Non-esterified fatty acids in gastrocnemius muscle of sedentary mdx mice

The mdx mouse carries a nonsense mutation in the dystrophin gene and is the standard model of Duchenne muscular dystrophy. Without dystrophin, neuronal nitric oxide synthase is lost from the muscle membrane, which impairs blood flow regulation during exercise. Gastrocnemius muscle from sedentary adult male mdx mice was profiled with a targeted LC-MS/MS panel of free long-chain fatty acids.

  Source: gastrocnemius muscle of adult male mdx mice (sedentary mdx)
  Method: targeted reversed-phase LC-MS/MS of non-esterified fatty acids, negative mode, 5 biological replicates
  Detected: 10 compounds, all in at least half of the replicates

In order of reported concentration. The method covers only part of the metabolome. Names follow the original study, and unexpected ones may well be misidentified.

  Linoleic acid
  Palmitic acid
  Oleic acid
  Palmitoleic acid
  Stearic acid
  Linolenic acid
  Arachidonic acid
  DHA
  Myristic acid
  EPA

The panel is led by linoleic, palmitic and oleic acids, with arachidonic acid and stearic acid in the middle of the ranking. Dystrophic muscle contains regions of necrosis and inflammatory infiltrate, which may contribute to its free fatty acid pool.